**H2-Ke6 (Estradiol 17-beta-dehydrogenase 8) in Mus musculus**

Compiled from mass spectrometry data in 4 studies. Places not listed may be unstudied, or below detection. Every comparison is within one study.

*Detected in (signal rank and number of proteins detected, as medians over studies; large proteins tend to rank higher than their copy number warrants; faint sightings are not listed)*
  kidney (Mus musculus with Mouse kidney parvovirus); rank 1200 of 2100 (1 study)
  Th2 cells; rank 3000 of 7100 (1 study)
  thalamus; rank 3700 of 8800 (1 study)
  anterior presomitic mesoderm; rank 4400 of 7500 (1 study)
  posterior presomitic mesoderm; rank 4400 of 7400 (1 study)
  somites; rank 4500 of 7500 (1 study)